# Rhodotorula toruloides RHTO_02590 Farnesyl-diphosphate farnesyltransferase [M7WJI1]

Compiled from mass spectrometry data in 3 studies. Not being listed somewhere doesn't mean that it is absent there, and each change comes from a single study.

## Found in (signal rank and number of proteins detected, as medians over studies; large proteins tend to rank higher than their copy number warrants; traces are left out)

cultured cells; #770 of 2800 (3 studies, 730 to 810)

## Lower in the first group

Rhodotorula toruloides cells grown on xylose in batch bioreactors; 120 h stationary phase vs 48 h exponential phase: 2.7x (n=3)
Rhodotorula toruloides cells grown on xylose in batch bioreactors; 168 h late stationary phase vs 48 h exponential phase: 2x (n=3)